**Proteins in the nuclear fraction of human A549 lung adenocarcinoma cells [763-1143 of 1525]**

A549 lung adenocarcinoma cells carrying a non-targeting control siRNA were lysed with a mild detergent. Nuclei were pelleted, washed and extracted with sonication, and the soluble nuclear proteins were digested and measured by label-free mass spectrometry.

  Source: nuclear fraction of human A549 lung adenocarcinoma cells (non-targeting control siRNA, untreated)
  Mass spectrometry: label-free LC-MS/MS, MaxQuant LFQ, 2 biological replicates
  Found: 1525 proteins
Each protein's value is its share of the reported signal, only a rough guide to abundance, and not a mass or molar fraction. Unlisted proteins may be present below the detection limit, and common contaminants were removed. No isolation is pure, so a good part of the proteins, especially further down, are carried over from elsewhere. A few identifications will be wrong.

NDUFC2/NDUFC2-KCTD14: 110 ppm, seen in 1 of 2; DNAJA1: 110 ppm; LARP4: 100 ppm; CSNK2A1/CSNK2A3: 100 ppm; RRP1: 100 ppm; BAZ1B: 100 ppm; LUC7L2/FMC1: 100 ppm; CDC42/RHOJ: 100 ppm; UTP14A/UTP14C: 100 ppm; THOC3: 100 ppm; SMC3: 100 ppm; CEBPZ: 100 ppm; DAD1: 100 ppm; SFXN1: 100 ppm; LIG3: 100 ppm; ABCF1: 100 ppm; APEX1: 100 ppm; NOMO2/NOMO3: 100 ppm; NDUFB7: 100 ppm; DDX54: 100 ppm; NDUFA11: 100 ppm; SEC61A1/SEC61A2: 100 ppm, seen in 1 of 2; NUP58: 100 ppm, seen in 1 of 2; NHERF2: 100 ppm; LIMA1: 100 ppm; ARPC2: 100 ppm; SMC1A: 100 ppm; LAMTOR1: 99 ppm; POLR1G: 99 ppm; STAU1: 99 ppm.
DNAJA3: 99 ppm; EXOSC6: 99 ppm; MYO15B: 98 ppm; DSTN: 98 ppm; EIF5: 98 ppm; TNKS1BP1: 97 ppm; NDUFB6: 97 ppm, seen in 1 of 2; EIF4G2: 97 ppm; POF1B: 97 ppm; MACROH2A2: 97 ppm; RPRD1B/RPRD1A: 97 ppm; ZC3HAV1: 97 ppm; USP39: 97 ppm; DNTTIP2: 96 ppm; EXOSC2: 95 ppm; AIMP1: 95 ppm; THOC1: 95 ppm; RRP1B: 95 ppm; PDCD11: 95 ppm; ZFR: 95 ppm; EIF4E/EIF4E1B: 94 ppm; MVP: 94 ppm; TMED9/TMED4: 93 ppm; IARS1: 93 ppm; NSUN2: 93 ppm; MYADM: 93 ppm, seen in 1 of 2; SRC/FRK/SRMS/…: 93 ppm; RCL1: 93 ppm; PRRC2C: 92 ppm; TXNL4A: 92 ppm.
NOL7: 92 ppm; C1QBP: 92 ppm, seen in 1 of 2; LARP1/LARP1B: 92 ppm; NUP85: 92 ppm; NIFK: 91 ppm; MPHOSPH10: 91 ppm; GNA13/GNAZ: 91 ppm; SUPT5H: 90 ppm; EIF3J: 90 ppm; CPSF1: 90 ppm; RBM12B: 89 ppm; PQBP1: 89 ppm; CHAMP1: 89 ppm; ARL6IP4: 89 ppm; HK1/HK2/HK3: 89 ppm; TBL3: 89 ppm; ATP1A1/ATP1A3/ATP1A2/…: 89 ppm; POLR2C: 89 ppm; NSA2: 89 ppm; PRKAR2A/PRKAR2B: 88 ppm; DNAJC8: 88 ppm; LRRFIP2/LRRFIP1: 88 ppm; INA/NEFM: 88 ppm; PRDX1/PRDX2: 88 ppm; PPHLN1: 87 ppm; LSM14A: 87 ppm; KRR1: 87 ppm; MTA2: 87 ppm; AATF: 87 ppm; LAS1L: 86 ppm.
PWP1: 86 ppm; GLYR1: 86 ppm; PRPF31: 86 ppm; IMP3: 86 ppm; PLS3: 86 ppm; NUP214: 85 ppm; FOSL2: 85 ppm; HIP1: 85 ppm; RPA3: 85 ppm, seen in 1 of 2; CSTF3: 84 ppm; MLEC: 84 ppm; SMNDC1: 84 ppm; YWHAB: 84 ppm; IMP4: 83 ppm; SNW1: 83 ppm; ZCCHC8: 83 ppm, seen in 1 of 2; WDR36: 83 ppm; FAM120A/FAM120A2P: 83 ppm; NCBP2: 82 ppm; EIF2AK2: 82 ppm; BYSL: 81 ppm; LSM6: 81 ppm; MSI2/MSI1: 81 ppm; THOC7: 81 ppm; AK2: 81 ppm; SEPTIN10: 81 ppm; PLRG1: 80 ppm; LIN7C/LIN7A/LIN7B: 80 ppm; KDM1A: 80 ppm; EIF2A: 80 ppm.
EEF2: 80 ppm; WDR55: 79 ppm; MTDH: 79 ppm; NT5E: 79 ppm; POLR1D: 79 ppm; HEATR1: 78 ppm; PRPF3: 78 ppm; WDR75: 78 ppm; CNOT1: 78 ppm; PSMC4: 78 ppm; EDC4: 78 ppm; NUP88: 78 ppm; MRE11: 77 ppm; ANXA13: 77 ppm; CD55: 76 ppm; TRIM25: 76 ppm; YTHDC1: 76 ppm; NOC3L: 76 ppm; PDS5A: 76 ppm; NDUFV3: 76 ppm; GIGYF2: 76 ppm; HSPA2: 76 ppm; FEN1: 75 ppm; GOLGA2: 75 ppm; EXOSC5: 75 ppm, seen in 1 of 2; PWP2: 75 ppm; LSM12: 75 ppm, seen in 1 of 2; CDC73: 75 ppm; TIMM9: 75 ppm; PICALM/SNAP91: 74 ppm.
DDX24: 74 ppm; EIF4H: 74 ppm, seen in 1 of 2; DHX36: 74 ppm; PAWR: 74 ppm; RFC4: 74 ppm; IQGAP1: 74 ppm, seen in 1 of 2; LIMCH1: 73 ppm; PSMA6: 73 ppm; BRD4/BRDT: 73 ppm; CMAS: 73 ppm; RAD50: 73 ppm; SCRIB: 73 ppm; HSPD1: 73 ppm; WDR5: 73 ppm; NUP37: 73 ppm; PSMD1: 72 ppm; ATP2A2/ATP2A1/ATP2A3: 72 ppm; HMGN3: 72 ppm; RRP9: 72 ppm; SAP30BP: 72 ppm; TASOR: 72 ppm; POLDIP3: 72 ppm; TOR1AIP1/TOR1AIP2: 72 ppm; AQR: 72 ppm; MPHOSPH6: 71 ppm; PNKP: 71 ppm; BMS1: 71 ppm; SART3: 71 ppm, seen in 1 of 2; EXOSC1: 71 ppm; RHOA/RHOC: 71 ppm.
EPB41L1: 71 ppm; EZR: 70 ppm; DDX50: 70 ppm; UACA: 70 ppm; MBD3: 70 ppm; DPF2: 70 ppm; ATXN2L: 70 ppm; RPA1: 69 ppm; PPIE: 69 ppm, seen in 1 of 2; PSMC3: 69 ppm; WDR3: 69 ppm; MAFK: 69 ppm; MACF1: 68 ppm; XRCC1: 68 ppm; NCBP1: 68 ppm; SUPT4H1: 68 ppm; SLC25A12: 68 ppm; PDLIM1: 67 ppm; POLR2A: 67 ppm; CTNNB1: 67 ppm; NDUFB3: 67 ppm, seen in 1 of 2; CDK11B/CDK11A: 67 ppm; DLST: 66 ppm; TMA16: 66 ppm, seen in 1 of 2; ZNF638: 66 ppm; MARS1: 65 ppm; PRPF38A: 65 ppm; LSM5: 65 ppm, seen in 1 of 2; NXF1: 65 ppm; LEMD2: 65 ppm.
WBP11: 65 ppm; SYMPK: 65 ppm; EBP: 64 ppm, seen in 1 of 2; AKAP8: 64 ppm; SP3: 64 ppm; AP2A2: 64 ppm; ADNP: 64 ppm; POLR2B: 63 ppm; SLC25A24: 63 ppm; DDX56: 63 ppm; CTBP2: 63 ppm, seen in 1 of 2; LRPPRC/PNPLA8: 63 ppm; NOC4L: 63 ppm; STAG2: 63 ppm; PRP4K: 62 ppm; YTHDF3: 62 ppm; SYNM: 62 ppm; SSB: 62 ppm; ATP6V1A: 61 ppm; PSMD2: 61 ppm; CLINT1: 61 ppm; ABCC4: 61 ppm; DDX42: 61 ppm; LARS1: 61 ppm; LARP4B: 61 ppm; SRP68: 60 ppm; THOC5: 60 ppm; RPRD2: 60 ppm; NOL10: 60 ppm; ZC3HC1: 60 ppm.
TOMM70: 60 ppm; CSNK2B: 60 ppm; ISY1: 60 ppm, seen in 1 of 2; EPN1: 60 ppm; RAD23B/RAD23A: 60 ppm; ZC3H14: 59 ppm; SMARCB1: 59 ppm, seen in 1 of 2; HMGN4: 59 ppm; HSPA14: 59 ppm; ACOT9: 59 ppm; POLR2I: 58 ppm, seen in 1 of 2; COIL: 58 ppm; GNA11: 58 ppm; GRWD1: 58 ppm, seen in 1 of 2; MKI67: 58 ppm; ATAD1: 58 ppm; LEO1: 58 ppm; FAM98B: 58 ppm; TEX10: 58 ppm; SMARCA1: 58 ppm; QARS1: 58 ppm, seen in 1 of 2; PSMA1: 57 ppm; POLR2G: 57 ppm; SNAP23: 57 ppm; MTX1: 57 ppm, seen in 1 of 2; PPP1R9B: 57 ppm; LAMTOR2: 57 ppm, seen in 1 of 2; PSMD11: 57 ppm; RAVER1: 56 ppm; CSNK2A2: 56 ppm, seen in 1 of 2.
RP2: 56 ppm; GNL2: 56 ppm; CYB5B: 56 ppm, seen in 1 of 2; BCAP31: 56 ppm; RAP2B: 55 ppm; KRI1: 55 ppm; CPSF7: 55 ppm; PSMB6: 55 ppm; DDX41: 55 ppm; EXOSC8: 55 ppm, seen in 1 of 2; CFL2: 55 ppm; INTS3: 55 ppm; ARID1A: 55 ppm; YWHAQ: 54 ppm; SURF6: 54 ppm; POM121C/POM121/POMZP3/…: 54 ppm, seen in 1 of 2; KPNA4: 54 ppm; PARN: 54 ppm; MTUS1: 54 ppm; SPATS2: 54 ppm; PPAN: 54 ppm; UTP20: 53 ppm, seen in 1 of 2; FNBP4: 53 ppm, seen in 1 of 2; RBM22: 53 ppm; SIPA1L3: 53 ppm; SCAF1: 53 ppm; RBM15: 53 ppm; APOBEC3C: 52 ppm, seen in 1 of 2; CUX1: 52 ppm; SET/SETSIP: 52 ppm, seen in 1 of 2.
POLR1H: 52 ppm, seen in 1 of 2; PHIP/BRWD1/BRWD3: 52 ppm; MTCH1: 52 ppm, seen in 1 of 2; WDR74: 52 ppm; POP1: 52 ppm; NKRF: 52 ppm; PSMC2: 52 ppm; NMT1/NMT2: 51 ppm; FMR1: 51 ppm; ZC3H4: 51 ppm; MBOAT7: 51 ppm; CTCF/CTCFL: 51 ppm; SS18: 50 ppm, seen in 1 of 2; GTF3C4: 50 ppm; SPATS2L: 50 ppm; EEF1A2: 50 ppm, seen in 1 of 2; CENPB: 50 ppm; EPS15L1: 50 ppm; CBX8/CBX6: 50 ppm; MAD1L1: 50 ppm; RSRC2: 50 ppm; VIL1: 50 ppm, seen in 1 of 2; PPP1R10: 50 ppm; PSMD4/PIPSL: 50 ppm; SFXN3: 49 ppm, seen in 1 of 2; RAB5C/RAB5B/RAB5A: 49 ppm; HSP90B1: 49 ppm; QKI: 49 ppm; MT-ND5: 49 ppm, seen in 1 of 2; TICAM2/TMED7: 49 ppm, seen in 1 of 2.
POLR1A: 49 ppm; ATP5F1A: 48 ppm; SMCHD1: 48 ppm; SLC25A4: 48 ppm, seen in 1 of 2; NDUFB11: 48 ppm, seen in 1 of 2; TOMM7: 48 ppm, seen in 1 of 2; HMGA2: 48 ppm; RBMS2: 48 ppm, seen in 1 of 2; USP7: 47 ppm; PDS5B: 47 ppm; EHD2: 47 ppm; LMAN2: 47 ppm, seen in 1 of 2; DHX29: 46 ppm; P4HB: 46 ppm, seen in 1 of 2; SMARCD2: 46 ppm; SGPL1: 46 ppm; CDC40: 46 ppm; PROCR: 46 ppm, seen in 1 of 2; C11orf98: 46 ppm; RPL26L1: 46 ppm, seen in 1 of 2; PPP1R18: 46 ppm; ENAH/EVL: 45 ppm; CEBPB: 45 ppm, seen in 1 of 2; GTF3C3: 45 ppm; RAB1B/RAB1C: 45 ppm, seen in 1 of 2; HDGFL2: 45 ppm; SPECC1: 45 ppm; GOLGA7: 45 ppm; RSF1: 45 ppm; ABCF2: 45 ppm.
VIRMA: 44 ppm; TRMT6: 44 ppm; EMC7: 44 ppm, seen in 1 of 2; DAPK1: 44 ppm; BST1: 44 ppm, seen in 1 of 2; PYM1: 44 ppm; GATAD2B: 44 ppm; MED4: 44 ppm, seen in 1 of 2; RBBP5: 44 ppm; SCAF11: 44 ppm; DHX37: 44 ppm; UTRN: 44 ppm, seen in 1 of 2; STT3B: 43 ppm, seen in 1 of 2; SMARCA2: 43 ppm; CCDC12: 43 ppm, seen in 1 of 2; XAB2: 43 ppm; TSPO: 43 ppm, seen in 1 of 2; ABCG2: 43 ppm; POLR1E: 42 ppm; DHX30: 42 ppm; PKP2: 42 ppm.